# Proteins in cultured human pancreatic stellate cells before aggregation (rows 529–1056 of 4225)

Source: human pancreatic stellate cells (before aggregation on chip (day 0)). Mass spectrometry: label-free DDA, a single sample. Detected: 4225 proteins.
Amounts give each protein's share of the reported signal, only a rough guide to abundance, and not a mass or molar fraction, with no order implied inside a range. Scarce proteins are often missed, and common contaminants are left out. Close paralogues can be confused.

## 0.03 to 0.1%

| gene | description |
| --- | --- |
| ABCE1 | ATP-binding cassette sub-family E member 1 |
| AIFM1 | Apoptosis-inducing factor 1, mitochondrial |
| ALCAM | CD166 antigen |
| ANP32B | Acidic leucine-rich nuclear phosphoprotein 32 family member B |
| APEH | Acylamino-acid-releasing enzyme |
| APRT | Adenine phosphoribosyltransferase |
| ATP13A1 | Endoplasmic reticulum transmembrane helix translocase |
| ATP1B3 | Sodium/potassium-transporting ATPase subunit beta-3 |
| ATP5F1C | ATP synthase F(1) complex subunit gamma, mitochondrial |
| ATP5PB | ATP synthase peripheral stalk subunit b, mitochondrial |
| CAVIN1 | Caveolae-associated protein 1 |
| CUL4B | Cullin-4B |
| DDX21 | Nucleolar RNA helicase 2 |
| DHX30 | ATP-dependent RNA helicase DHX30 |
| DLAT | Dihydrolipoyllysine-residue acetyltransferase component of pyruvate dehydrogenase complex, mitochondrial |
| DPP3 | Dipeptidyl peptidase 3 |
| DYNC1I2 | Cytoplasmic dynein 1 intermediate chain 2 |
| EEF1B2 | Elongation factor 1-beta |
| EHD1 | EH domain-containing protein 1 |
| EIF2A | Eukaryotic translation initiation factor 2A |
| EIF2S2 | Eukaryotic translation initiation factor 2 subunit 2 |
| EIF3CL | Eukaryotic translation initiation factor 3 subunit C-like protein |
| EIF4G2 | Eukaryotic translation initiation factor 4 gamma 2 |
| ENO2 | Gamma-enolase |
| ERH | Enhancer of rudimentary homolog |
| ERP29 | Endoplasmic reticulum resident protein 29 |
| FARSB | Phenylalanine--tRNA ligase beta subunit |
| GNS | N-acetylglucosamine-6-sulfatase |
| H2AC21 | Histone H2A type 2-B |
| H2AZ2 | Histone H2A.V |
| HADHB | Trifunctional enzyme subunit beta, mitochondrial |
| HARS1 | Histidine--tRNA ligase, cytoplasmic |
| HLA-A | HLA class I histocompatibility antigen, A alpha chain |
| HNRNPDL | Heterogeneous nuclear ribonucleoprotein D-like |
| HNRNPUL1 | Heterogeneous nuclear ribonucleoprotein U-like protein 1 |
| IDH2 | Isocitrate dehydrogenase [NADP], mitochondrial |
| KRT7 | Keratin, type II cytoskeletal 7 |
| LARS1 | Leucine--tRNA ligase, cytoplasmic |
| MAP1B | Microtubule-associated protein 1B |
| MAPK1 | Mitogen-activated protein kinase 1 |
| MYH10 | Myosin-10 |
| NAPA | Alpha-soluble NSF attachment protein |
| NSF | Vesicle-fusing ATPase |
| NUDT5 | ADP-sugar pyrophosphatase |
| PABPC4 | Polyadenylate-binding protein 4 |
| PAPSS2 | Bifunctional 3'-phosphoadenosine 5'-phosphosulfate synthase 2 |
| PDHB | Pyruvate dehydrogenase E1 component subunit beta, mitochondrial |
| PFKL | ATP-dependent 6-phosphofructokinase, liver type |
| PGM3 | Phosphoacetylglucosamine mutase |
| PNP | Purine nucleoside phosphorylase |
| PPIB | Peptidyl-prolyl cis-trans isomerase B |
| PRKAR1A | cAMP-dependent protein kinase type I-alpha regulatory subunit |
| PRMT1 | Protein arginine N-methyltransferase 1 |
| PSMA3 | Proteasome subunit alpha type-3 |
| PSMD5 | 26S proteasome non-ATPase regulatory subunit 5 |
| PTGES3 | Prostaglandin E synthase 3 |
| RAB10 | Ras-related protein Rab-10 |
| RAB2A | Ras-related protein Rab-2A |
| RANBP1 | Ran-specific GTPase-activating protein |
| RECQL | ATP-dependent DNA helicase Q1 |
| RHOA | Transforming protein RhoA |
| RPL19 | Large ribosomal subunit protein eL19 |
| RPL37A | Large ribosomal subunit protein eL43 |
| RPS19 | Small ribosomal subunit protein eS19 |
| RPS26 | Small ribosomal subunit protein eS26 |
| RRM1 | Ribonucleoside-diphosphate reductase large subunit |
| RSL1D1 | Ribosomal L1 domain-containing protein 1 |
| SARNP | SAP domain-containing ribonucleoprotein |
| SERBP1 | SERPINE1 mRNA-binding protein 1 |
| SF3A1 | Splicing factor 3A subunit 1 |
| SF3B1 | Splicing factor 3B subunit 1 |
| SKIC8 | Superkiller complex protein 8 |
| SLC25A24 | Mitochondrial adenyl nucleotide antiporter SLC25A24 |
| SNRNP70 | U1 small nuclear ribonucleoprotein 70 kDa |
| SRM | Spermidine synthase |
| SSBP1 | Single-stranded DNA-binding protein, mitochondrial |
| STOML2 | Stomatin-like protein 2, mitochondrial |
| SUCLG2 | Succinate--CoA ligase [GDP-forming] subunit beta, mitochondrial |
| TFRC | Transferrin receptor protein 1 |
| THOP1 | Thimet oligopeptidase |
| TMEM43 | Transmembrane protein 43 |
| TPP2 | Tripeptidyl-peptidase 2 |
| TRAP1 | Heat shock protein 75 kDa, mitochondrial |
| UBE2D3 | Ubiquitin-conjugating enzyme E2 D3 |
| UBE2I | SUMO-conjugating enzyme UBC9 |
| UBE2M | NEDD8-conjugating enzyme Ubc12 |
| UQCRC1 | Cytochrome b-c1 complex subunit 1, mitochondrial |
| USO1 | General vesicular transport factor p115 |

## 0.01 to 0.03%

| gene | protein name |
| --- | --- |
| AASDHPPT | L-aminoadipate-semialdehyde dehydrogenase-phosphopantetheinyl transferase |
| ABCF1 | ATP-binding cassette sub-family F member 1 |
| ACACA | Acetyl-CoA carboxylase 1 |
| ACAD9 | Complex I assembly factor ACAD9, mitochondrial |
| ACADM | Medium-chain specific acyl-CoA dehydrogenase, mitochondrial |
| ACAP2 | Arf-GAP with coiled-coil, ANK repeat and PH domain-containing protein 2 |
| ACOT9 | Acyl-coenzyme A thioesterase 9, mitochondrial |
| ACSF2 | Medium-chain acyl-CoA ligase ACSF2, mitochondrial |
| ACSL3 | Fatty acid CoA ligase Acsl3 |
| ACSL4 | Long-chain-fatty-acid--CoA ligase 4 |
| ACTR1A | Alpha-centractin |
| ADSL | Adenylosuccinate lyase |
| ADSS2 | Adenylosuccinate synthetase isozyme 2 |
| AGFG1 | Arf-GAP domain and FG repeat-containing protein 1 |
| AGL | Glycogen debranching enzyme |
| AK1 | Adenylate kinase isoenzyme 1 |
| AK2 | Adenylate kinase 2, mitochondrial |
| AKR1A1 | Aldo-keto reductase family 1 member A1 |
| AKR7A2 | Aflatoxin B1 aldehyde reductase member 2 |
| ALDOB | Fructose-bisphosphate aldolase B |
| ANP32E | Acidic leucine-rich nuclear phosphoprotein 32 family member E |
| ANXA4 | Annexin A4 |
| ANXA7 | Annexin A7 |
| AP1G1 | AP-1 complex subunit gamma-1 |
| AP2A1 | AP-2 complex subunit alpha-1 |
| AP2B1 | AP-2 complex subunit beta |
| APEX1 | DNA repair nuclease/redox regulator APEX1 |
| APMAP | Adipocyte plasma membrane-associated protein |
| ARFGEF2 | Brefeldin A-inhibited guanine nucleotide-exchange protein 2 |
| ARL6IP5 | PRA1 family protein 3 |
| ARPC1B | Actin-related protein 2/3 complex subunit 1B |
| ARPC3 | Actin-related protein 2/3 complex subunit 3 |
| ARPC4 | Actin-related protein 2/3 complex subunit 4 |
| ARPC5 | Actin-related protein 2/3 complex subunit 5 |
| ASL | Argininosuccinate lyase |
| ATAD3A | ATPase family AAA domain-containing protein 3A |
| ATP5PO | ATP synthase peripheral stalk subunit OSCP, mitochondrial |
| ATP6V1B2 | V-type proton ATPase subunit B, brain isoform |
| ATP6V1C1 | V-type proton ATPase subunit C 1 |
| ATXN10 | Ataxin-10 |
| BAG2 | BAG family molecular chaperone regulator 2 |
| BAG6 | Large proline-rich protein BAG6 |
| BCAT1 | Branched-chain-amino-acid aminotransferase, cytosolic |
| BLVRA | Biliverdin reductase A |
| BPNT1 | 3'(2'),5'-bisphosphate nucleotidase 1 |
| BTF3 | Transcription factor BTF3 |
| BUB3 | Mitotic checkpoint protein BUB3 |
| BZW1 | eIF5-mimic protein 2 |
| CACYBP | Calcyclin-binding protein |
| CAP2 | Adenylyl cyclase-associated protein 2 |
| CAPZA2 | F-actin-capping protein subunit alpha-2 |
| CARS1 | Cysteine--tRNA ligase, cytoplasmic |
| CAV1 | Caveolin-1 |
| CBX1 | Chromobox protein homolog 1 |
| CD151 | CD151 antigen |
| CD59 | CD59 glycoprotein |
| CD9 | CD9 antigen |
| CDK1 | Cyclin-dependent kinase 1 |
| CDK4 | Cyclin-dependent kinase 4 |
| CELF1 | CUGBP Elav-like family member 1 |
| CFL2 | Cofilin-2 |
| CGN | Cingulin |
| CHD4 | Chromodomain-helicase-DNA-binding protein 4 |
| CHORDC1 | Cysteine and histidine-rich domain-containing protein 1 |
| CIAPIN1 | Anamorsin |
| CIP2A | Protein CIP2A |
| CKB | Creatine kinase B-type |
| CLUH | Clustered mitochondria protein homolog |
| CMPK1 | UMP-CMP kinase |
| CNDP2 | Cytosolic non-specific dipeptidase |
| CNN2 | Calponin-2 |
| CNOT1 | CCR4-NOT transcription complex subunit 1 |
| COLGALT1 | Procollagen galactosyltransferase 1 |
| COMT | Catechol O-methyltransferase |
| COPE | Coatomer subunit epsilon |
| COPS2 | COP9 signalosome complex subunit 2 |
| COPS3 | COP9 signalosome complex subunit 3 |
| COPS4 | COP9 signalosome complex subunit 4 |
| CORO1B | Coronin-1B |
| COTL1 | Coactosin-like protein |
| COX6C | Cytochrome c oxidase subunit 6C |
| CPOX | Oxygen-dependent coproporphyrinogen-III oxidase, mitochondrial |
| CPPED1 | Serine/threonine-protein phosphatase CPPED1 |
| CRYZ | Quinone oxidoreductase |
| CSNK2A1 | Casein kinase II subunit alpha |
| CTPS2 | CTP synthase 2 |
| CUTA | Protein CutA |
| CYB5B | Cytochrome b5 type B |
| CYRIB | CYFIP-related Rac1 interactor B |
| DBI | Acyl-CoA-binding protein |
| DCAF8 | DDB1- and CUL4-associated factor 8 |
| DCTN4 | Dynactin subunit 4 |
| DDAH1 | N(G),N(G)-dimethylarginine dimethylaminohydrolase 1 |
| DDX17 | Probable ATP-dependent RNA helicase DDX17 |
| DDX18 | ATP-dependent RNA helicase DDX18 |
| DDX39A | ATP-dependent RNA helicase DDX39A |
| DDX3X | ATP-dependent RNA helicase DDX3X |
| DDX46 | Probable ATP-dependent RNA helicase DDX46 |
| DDX6 | Probable ATP-dependent RNA helicase DDX6 |
| DECR1 | 2,4-dienoyl-CoA reductase [(3E)-enoyl-CoA-producing], mitochondrial |
| DEK | Protein DEK |
| DHX15 | ATP-dependent RNA helicase DHX15 |
| DIAPH1 | Protein diaphanous homolog 1 |
| DNAJA1 | DnaJ homolog subfamily A member 1 |
| DNAJA2 | DnaJ homolog subfamily A member 2 |
| DNAJB1 | DnaJ homolog subfamily B member 1 |
| DNAJB11 | DnaJ homolog subfamily B member 11 |
| DNAJB4 | DnaJ homolog subfamily B member 4 |
| DNAJC13 | DnaJ homolog subfamily C member 13 |
| DPYSL3 | Dihydropyrimidinase-related protein 3 |
| DTYMK | Thymidylate kinase |
| DYNC1LI1 | Cytoplasmic dynein 1 light intermediate chain 1 |
| ECE1 | Endothelin-converting enzyme 1 |
| ECH1 | Delta(3,5)-Delta(2,4)-dienoyl-CoA isomerase, mitochondrial |
| ECHS1 | Enoyl-CoA hydratase, mitochondrial |
| ECI1 | Enoyl-CoA delta isomerase 1, mitochondrial |
| ECPAS | Proteasome adapter and scaffold protein ECM29 |
| EDC4 | Enhancer of mRNA-decapping protein 4 |
| EEA1 | Early endosome antigen 1 |
| EEF1E1 | Eukaryotic translation elongation factor 1 epsilon-1 |
| EEF2K | Eukaryotic elongation factor 2 kinase |
| EHD2 | EH domain-containing protein 2 |
| EIF3G | Eukaryotic translation initiation factor 3 subunit G |
| EIF3H | Eukaryotic translation initiation factor 3 subunit H |
| EIF3J | Eukaryotic translation initiation factor 3 subunit J |
| EIF3K | Eukaryotic translation initiation factor 3 subunit K |
| EIF3M | Eukaryotic translation initiation factor 3 subunit M |
| EIF4A2 | Eukaryotic initiation factor 4A-II |
| EIF4B | Eukaryotic translation initiation factor 4B |
| EIF4E | Eukaryotic translation initiation factor 4E |
| EIF5B | Eukaryotic translation initiation factor 5B |
| ELAC2 | Zinc phosphodiesterase ELAC protein 2 |
| ELAVL1 | ELAV-like protein 1 |
| ELOC | Elongin-C |
| EPB41L2 | Band 4.1-like protein 2 |
| EPHX1 | Epoxide hydrolase 1 |
| ERO1A | ERO1-like protein alpha |
| ERP44 | Endoplasmic reticulum resident protein 44 |
| ETFA | Electron transfer flavoprotein subunit alpha, mitochondrial |
| EWSR1 | RNA-binding protein EWS |
| FBL | rRNA 2'-O-methyltransferase fibrillarin |
| FDPS | Farnesyl pyrophosphate synthase |
| FKBP10 | Peptidyl-prolyl cis-trans isomerase FKBP10 |
| FKBP5 | Peptidyl-prolyl cis-trans isomerase FKBP5 |
| FLII | Protein flightless-1 homolog |
| FTL | Ferritin light chain |
| FUBP1 | Far upstream element-binding protein 1 |
| G3BP1 | Ras GTPase-activating protein-binding protein 1 |
| G3BP2 | Ras GTPase-activating protein-binding protein 2 |
| GAK | Cyclin-G-associated kinase |
| GBF1 | Golgi-specific brefeldin A-resistance guanine nucleotide exchange factor 1 |
| GBP1 | Guanylate-binding protein 1 |
| GDI1 | Rab GDP dissociation inhibitor alpha |
| GET3 | ATPase GET3 |
| GFM1 | Elongation factor G, mitochondrial |
| GGH | Gamma-glutamyl hydrolase |
| GIPC1 | PDZ domain-containing protein GIPC1 |
| GLOD4 | Glyoxalase domain-containing protein 4 |
| GLRX3 | Glutaredoxin-3 |
| GLS | Glutaminase kidney isoform, mitochondrial |
| GMPPB | Mannose-1-phosphate guanylyltransferase catalytic subunit beta |
| GNAS | Guanine nucleotide-binding protein G(s) subunit alpha isoforms XLas |
| GNG5 | Guanine nucleotide-binding protein G(I)/G(S)/G(O) subunit gamma-5 |
| GNPDA1 | Glucosamine-6-phosphate deaminase 1 |
| GOLGB1 | Golgin subfamily B member 1 |
| GPD2 | Glycerol-3-phosphate dehydrogenase, mitochondrial |
| GPS1 | COP9 signalosome complex subunit 1 |
| GSN | Gelsolin |
| GSPT1 | Eukaryotic peptide chain release factor GTP-binding subunit ERF3A |
| H1-2 | Histone H1.2 |
| HAT1 | Histone acetyltransferase type B catalytic subunit |
| HCFC1 | Host cell factor 1 |
| HDAC2 | Histone deacetylase 2 |
| HDGF | Hepatoma-derived growth factor |
| HDLBP | Vigilin |
| HEXB | Beta-hexosaminidase subunit beta |
| HGS | Hepatocyte growth factor-regulated tyrosine kinase substrate |
| HIBCH | 3-hydroxyisobutyryl-CoA hydrolase, mitochondrial |
| HK2 | Hexokinase-2 |
| HLA-C | HLA class I histocompatibility antigen, C alpha chain |
| HMGA1 | High mobility group protein HMG-I/HMG-Y |
| HMGB2 | High mobility group protein B2 |
| HMGCS1 | Hydroxymethylglutaryl-CoA synthase, cytoplasmic |
| HNRNPA0 | Heterogeneous nuclear ribonucleoprotein A0 |
| HNRNPH1 | Heterogeneous nuclear ribonucleoprotein H |
| HPCAL1 | Hippocalcin-like protein 1 |
| HSD17B12 | Very-long-chain 3-oxoacyl-CoA reductase |
| HSD17B4 | Peroxisomal multifunctional enzyme type 2 |
| IARS2 | Isoleucine--tRNA ligase, mitochondrial |
| IGF2BP1 | Insulin-like growth factor 2 mRNA-binding protein 1 |
| IGF2BP2 | Insulin-like growth factor 2 mRNA-binding protein 2 |
| IGF2BP3 | Insulin-like growth factor 2 mRNA-binding protein 3 |
| IPO4 | Importin-4 |
| ITGA5 | Integrin alpha-5 |
| KHSRP | Far upstream element-binding protein 2 |
| KIF11 | Kinesin-like protein KIF11 |
| KLC1 | Kinesin light chain 1 |
| KPNA4 | Importin subunit alpha-3 |
| KRT20 | Keratin, type I cytoskeletal 20 |
| LAMP1 | Lysosome-associated membrane glycoprotein 1 |
| LAMP2 | Lysosome-associated membrane glycoprotein 2 |
| LAP3 | Cytosol aminopeptidase |
| LIMA1 | LIM domain and actin-binding protein 1 |
| LMAN1 | Protein ERGIC-53 |
| LMNB2 | Lamin-B2 |
| LONP1 | Lon protease homolog, mitochondrial |
| LRRFIP1 | Leucine-rich repeat flightless-interacting protein 1 |
| LSS | Lanosterol synthase |
| LYPLA1 | Acyl-protein thioesterase 1 |
| LZTR1 | Leucine-zipper-like transcriptional regulator 1 |
| M6PR | Cation-dependent mannose-6-phosphate receptor |
| MACROH2A1 | Core histone macro-H2A.1 |
| MAGOHB | Protein mago nashi homolog 2 |
| MANF | Mesencephalic astrocyte-derived neurotrophic factor |
| MAT2B | Methionine adenosyltransferase 2 subunit beta |
| ME2 | NAD-dependent malic enzyme, mitochondrial |
| MOGS | Mannosyl-oligosaccharide glucosidase |
| MSH2 | DNA mismatch repair protein Msh2 |
| MSH6 | DNA mismatch repair protein Msh6 |
| MT-CO2 | Cytochrome c oxidase subunit 2 |
| MTA2 | Metastasis-associated protein MTA2 |
| MTAP | S-methyl-5'-thioadenosine phosphorylase |
| MTCH2 | Mitochondrial carrier homolog 2 |
| MTHFD2 | Bifunctional methylenetetrahydrofolate dehydrogenase/cyclohydrolase, mitochondrial |
| MVD | Diphosphomevalonate decarboxylase |
| MYG1 | MYG1 exonuclease |
| MYL12B | Myosin regulatory light chain 12B |
| MYL9 | Myosin regulatory light polypeptide 9 |
| MYO1B | Unconventional myosin-Ib |
| MYO6 | Unconventional myosin-VI |
| NAA50 | N-alpha-acetyltransferase 50 |
| NAE1 | NEDD8-activating enzyme E1 regulatory subunit |
| NAGK | N-acetyl-D-glucosamine kinase |
| NAP1L4 | Nucleosome assembly protein 1-like 4 |
| NARS1 | Asparagine--tRNA ligase, cytoplasmic |
| NCAPG | Condensin complex subunit 3 |
| NDUFAB1 | Acyl carrier protein, mitochondrial |
| NDUFS1 | NADH-ubiquinone oxidoreductase 75 kDa subunit, mitochondrial |
| NHERF1 | Na(+)/H(+) exchange regulatory cofactor NHE-RF1 |
| NIBAN2 | Protein Niban 2 |
| NIF3L1 | NIF3-like protein 1 |
| NNT | NAD(P) transhydrogenase, mitochondrial |
| NOMO2 | BOS complex subunit NOMO2 |
| NOP58 | Nucleolar protein 58 |
| NPC2 | NPC intracellular cholesterol transporter 2 |
| NPLOC4 | Nuclear protein localization protein 4 homolog |
| NPTN | Neuroplastin |
| NRDC | Nardilysin |
| NSDHL | Sterol-4-alpha-carboxylate 3-dehydrogenase, decarboxylating |
| NSFL1C | NSFL1 cofactor p47 |
| NSUN2 | RNA cytosine C(5)-methyltransferase NSUN2 |
| NT5DC1 | 5'-nucleotidase domain-containing protein 1 |
| NUDCD1 | NudC domain-containing protein 1 |
| NUDT21 | Cleavage and polyadenylation specificity factor subunit 5 |
| NUP155 | Nuclear pore complex protein Nup155 |
| NUP205 | Nuclear pore complex protein Nup205 |
| NXN | Nucleoredoxin |
| OAT | Ornithine aminotransferase, mitochondrial |
| OGA | Protein O-GlcNAcase |
| OGDH | 2-oxoglutarate dehydrogenase complex component E1 |
| OTUB1 | Ubiquitin thioesterase OTUB1 |
| OXCT1 | Succinyl-CoA:3-ketoacid coenzyme A transferase 1, mitochondrial |
| P3H1 | Prolyl 3-hydroxylase 1 |
| PAK2 | Serine/threonine-protein kinase PAK 2 |
| PBK | Lymphokine-activated killer T-cell-originated protein kinase |
| PCK2 | Phosphoenolpyruvate carboxykinase [GTP], mitochondrial |
| PCMT1 | Protein-L-isoaspartate(D-aspartate) O-methyltransferase |
| PDHA1 | Pyruvate dehydrogenase E1 component subunit alpha, somatic form, mitochondrial |
| PDXK | Pyridoxal kinase |
| PEA15 | Astrocytic phosphoprotein PEA-15 |
| PELP1 | Proline-, glutamic acid- and leucine-rich protein 1 |
| PEPD | Xaa-Pro dipeptidase |
| PFN2 | Profilin-2 |
| PGLS | 6-phosphogluconolactonase |
| PGM2 | Phosphopentomutase |
| PGRMC1 | Membrane-associated progesterone receptor component 1 |
| PGRMC2 | Membrane-associated progesterone receptor component 2 |
| PHLDB1 | Pleckstrin homology-like domain family B member 1 |
| PITPNB | Phosphatidylinositol transfer protein beta isoform |
| PITRM1 | Presequence protease, mitochondrial |
| PLA2G15 | Lysosomal phospholipase A and acyltransferase |
| PLAA | Phospholipase A-2-activating protein |
| PLOD1 | Procollagen-lysine,2-oxoglutarate 5-dioxygenase 1 |
| PLOD3 | Multifunctional procollagen lysine hydroxylase and glycosyltransferase LH3 |
| PMPCA | Mitochondrial-processing peptidase subunit alpha |
| POFUT1 | GDP-fucose protein O-fucosyltransferase 1 |
| POLR2B | DNA-directed RNA polymerase II subunit RPB2 |
| POR | NADPH--cytochrome P450 reductase |
| PPM1G | Protein phosphatase 1G |
| PPME1 | Protein phosphatase methylesterase 1 |
| PPP1CA | Serine/threonine-protein phosphatase PP1-alpha catalytic subunit |
| PPP1CB | Serine/threonine-protein phosphatase PP1-beta catalytic subunit |
| PPP2R1B | Serine/threonine-protein phosphatase 2A 65 kDa regulatory subunit A beta isoform |
| PPP2R2A | Serine/threonine-protein phosphatase 2A 55 kDa regulatory subunit B alpha isoform |
| PPP2R5D | Serine/threonine-protein phosphatase 2A 56 kDa regulatory subunit delta isoform |
| PPP6R3 | Serine/threonine-protein phosphatase 6 regulatory subunit 3 |
| PRDX4 | Peroxiredoxin-4 |
| PRDX5 | Peroxiredoxin-5, mitochondrial |
| PREP | Prolyl endopeptidase |
| PRMT6 | Protein arginine N-methyltransferase 6 |
| PRPF19 | Pre-mRNA-processing factor 19 |
| PSMB3 | Proteasome subunit beta type-3 |
| PSMB5 | Proteasome subunit beta type-5 |
| PSMB6 | Proteasome subunit beta type-6 |
| PSMD10 | 26S proteasome non-ATPase regulatory subunit 10 |
| PSMD12 | 26S proteasome non-ATPase regulatory subunit 12 |
| PSMD14 | 26S proteasome non-ATPase regulatory subunit 14 |
| PSMD4 | 26S proteasome non-ATPase regulatory subunit 4 |
| PSMD8 | 26S proteasome non-ATPase regulatory subunit 8 |
| PTK7 | Inactive tyrosine-protein kinase 7 |
| PTPA | Serine/threonine-protein phosphatase 2A activator |
| PTPN1 | Tyrosine-protein phosphatase non-receptor type 1 |
| PTPN11 | Tyrosine-protein phosphatase non-receptor type 11 |
| PTPN23 | Tyrosine-protein phosphatase non-receptor type 23 |
| QPRT | Nicotinate-nucleotide pyrophosphorylase [carboxylating] |
| RAB14 | Ras-related protein Rab-14 |
| RAB18 | Ras-related protein Rab-18 |
| RAB1A | Ras-related protein Rab-1A |
| RAB1B | Ras-related protein Rab-1B |
| RAB21 | Ras-related protein Rab-21 |
| RAB3GAP2 | Rab3 GTPase-activating protein non-catalytic subunit |
| RAB5C | Ras-related protein Rab-5C |
| RAC1 | Ras-related C3 botulinum toxin substrate 1 |
| RAD23B | UV excision repair protein RAD23 homolog B |
| RAD50 | DNA repair protein RAD50 |
| RAE1 | mRNA export factor RAE1 |
| RAP1B | Ras-related protein Rap-1b |
| RAP1GDS1 | Rap1 GTPase-GDP dissociation stimulator 1 |
| RBBP4 | Histone-binding protein RBBP4 |
| RBM39 | RNA-binding protein 39 |
| RCN1 | Reticulocalbin-1 |
| RDX | Radixin |
| REEP5 | Receptor expression-enhancing protein 5 |
| REXO2 | Oligoribonuclease, mitochondrial |
| RHOG | Rho-related GTP-binding protein RhoG |
| RPA2 | Replication protein A 32 kDa subunit |
| RPL13 | Large ribosomal subunit protein eL13 |
| RPL24 | Large ribosomal subunit protein eL24 |
| RPL26 | Large ribosomal subunit protein uL24 |
| RPL28 | Large ribosomal subunit protein eL28 |
| RPL34 | Large ribosomal subunit protein eL34 |
| RPL36 | Large ribosomal subunit protein eL36 |
| RPS20 | Small ribosomal subunit protein uS10 |
| RPS24 | Small ribosomal subunit protein eS24 |
| RRBP1 | Ribosome-binding protein 1 |
| RRM2 | Ribonucleoside-diphosphate reductase subunit M2 |
| RTCB | RNA-splicing ligase RtcB homolog |
| SAMHD1 | Deoxynucleoside triphosphate triphosphohydrolase SAMHD1 |
| SAR1A | Small COPII coat GTPase SAR1A |
| SCARB2 | Lysosome membrane protein 2 |
| SCFD1 | Sec1 family domain-containing protein 1 |
| SCRN1 | Secernin-1 |
| SDHB | Succinate dehydrogenase [ubiquinone] iron-sulfur subunit, mitochondrial |
| SEC13 | Protein SEC13 homolog |
| SEC24C | Protein transport protein Sec24C |
| SEC24D | Protein transport protein Sec24D |
| SEC61A1 | Protein transport protein Sec61 subunit alpha isoform 1 |
| SEPTIN7 | Septin-7 |
| SEPTIN9 | Septin-9 |
| SERPINI1 | Neuroserpin |
| SF3A3 | Splicing factor 3A subunit 3 |
| SFXN1 | Sideroflexin-1 |
| SGTA | Small glutamine-rich tetratricopeptide repeat-containing protein alpha |
| SHMT1 | Serine hydroxymethyltransferase, cytosolic |
| SKIC3 | Superkiller complex protein 3 |
| SLC1A5 | Neutral amino acid transporter B(0) |
| SLC25A1 | Tricarboxylate transport protein, mitochondrial |
| SLC25A6 | ADP/ATP translocase 3 |
| SMARCA5 | SWI/SNF-related matrix-associated actin-dependent regulator of chromatin subfamily A member 5 |
| SMC3 | Structural maintenance of chromosomes protein 3 |
| SNRPA1 | U2 small nuclear ribonucleoprotein A' |
| SNRPB | Small nuclear ribonucleoprotein-associated proteins B and B' |
| SNRPD3 | Small nuclear ribonucleoprotein Sm D3 |
| SNRPG | Small nuclear ribonucleoprotein G |
| SNU13 | NHP2-like protein 1 |
| SOD1 | Superoxide dismutase [Cu-Zn] |
| SORD | Sorbitol dehydrogenase |
| SQOR | Sulfide:quinone oxidoreductase, mitochondrial |
| SRP14 | Signal recognition particle 14 kDa protein |
| SRP54 | Signal recognition particle subunit SRP54 |
| SRP68 | Signal recognition particle subunit SRP68 |
| SRSF1 | Serine/arginine-rich splicing factor 1 |
| SRSF10 | Serine/arginine-rich splicing factor 10 |
| SSR1 | Translocon-associated protein subunit alpha |
| SSR4 | Translocon-associated protein subunit delta |
| STAT1 | Signal transducer and activator of transcription 1-alpha/beta |
| STXBP1 | Syntaxin-binding protein 1 |
| SUCLA2 | Succinate--CoA ligase [ADP-forming] subunit beta, mitochondrial |
| SUCLG1 | Succinate--CoA ligase [ADP/GDP-forming] subunit alpha, mitochondrial |
| SURF4 | Surfeit locus protein 4 |
| SWAP70 | Switch-associated protein 70 |
| SYAP1 | Synapse-associated protein 1 |
| TARDBP | TAR DNA-binding protein 43 |
| TBCA | Tubulin-specific chaperone A |
| TBCB | Tubulin-folding cofactor B |
| TCERG1 | Transcription elongation regulator 1 |
| TCOF1 | Treacle protein |
| TES | Testin |
| TFG | Protein TFG |
| TGFB1I1 | Transforming growth factor beta-1-induced transcript 1 protein |
| TK1 | Thymidine kinase, cytosolic |
| TMED10 | Transmembrane emp24 domain-containing protein 10 |
| TMED2 | Transmembrane emp24 domain-containing protein 2 |
| TMED5 | Transmembrane emp24 domain-containing protein 5 |
| TMED9 | Transmembrane emp24 domain-containing protein 9 |
| TMEM109 | Voltage-gated monoatomic cation channel TMEM109 |
| TMX1 | Thioredoxin-related transmembrane protein 1 |
| TMX3 | Protein disulfide-isomerase TMX3 |
| TOMM70 | Mitochondrial import receptor subunit TOM70 |
| TOP1 | DNA topoisomerase 1 |
| TPD52L2 | Tumor protein D54 |
| TSN | Translin |
| TWF1 | Twinfilin-1 |
| TWF2 | Twinfilin-2 |
| U2AF2 | Splicing factor U2AF 65 kDa subunit |
| UBA3 | NEDD8-activating enzyme E1 catalytic subunit |
| UBE2K | Ubiquitin-conjugating enzyme E2 K |
| UBE2L3 | Ubiquitin-conjugating enzyme E2 L3 |
| UBE2V1 | Ubiquitin-conjugating enzyme E2 variant 1 |
| UBE2Z | Ubiquitin-conjugating enzyme E2 Z |
| UBL4A | Ubiquitin-like protein 4A |
| UGDH | UDP-glucose 6-dehydrogenase |
| UMPS | Uridine 5'-monophosphate synthase |
| UNC45A | Protein unc-45 homolog A |
| UQCRC2 | Cytochrome b-c1 complex subunit 2, mitochondrial |
| USP10 | Ubiquitin carboxyl-terminal hydrolase 10 |
| USP14 | Ubiquitin carboxyl-terminal hydrolase 14 |
| USP7 | Ubiquitin carboxyl-terminal hydrolase 7 |
| USP9X | Ubiquitin carboxyl-terminal hydrolase 9X |
| UTRN | Utrophin |
| VAT1 | Synaptic vesicle membrane protein VAT-1 homolog |
| VDAC3 | Non-selective voltage-gated ion channel VDAC3 |
| VPS25 | Vacuolar protein-sorting-associated protein 25 |
| VPS29 | Vacuolar protein sorting-associated protein 29 |
| WDR4 | tRNA (guanine-N(7)-)-methyltransferase non-catalytic subunit WDR4 |
| XPO5 | Exportin-5 |
| XPO7 | Exportin-7 |
| YARS1 | Tyrosine--tRNA ligase, cytoplasmic |
| YBX1 | Y-box-binding protein 1 |
| YKT6 | Synaptobrevin homolog YKT6 |